# Metabolites identified in Sauvignon blanc white wine (Vitis vinifera)

A Sauvignon blanc wine was analysed by untargeted liquid chromatography–tandem mass spectrometry as part of a global food metabolomics survey. Compounds were named by matching fragment spectra to reference libraries. Wine contains compounds from the grape, from yeast fermentation, and from residues of vineyard treatments.

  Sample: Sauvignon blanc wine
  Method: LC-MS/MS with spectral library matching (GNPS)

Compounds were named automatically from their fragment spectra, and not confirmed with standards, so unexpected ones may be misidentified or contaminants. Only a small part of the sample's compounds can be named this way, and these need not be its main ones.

Boscalid; Indolelactic acid; N6-Succinyladenosine; Phenylalanine; Tetrahydroharman-3-carboxylic acid; Tryptophan; Tyrosine.

Boscalid is a fungicide used on grapevines, and residues of it are often found in wine. Indolelactic acid and tetrahydroharman-3-carboxylic acid are tryptophan-derived compounds that form during fermentation and are known constituents of wine.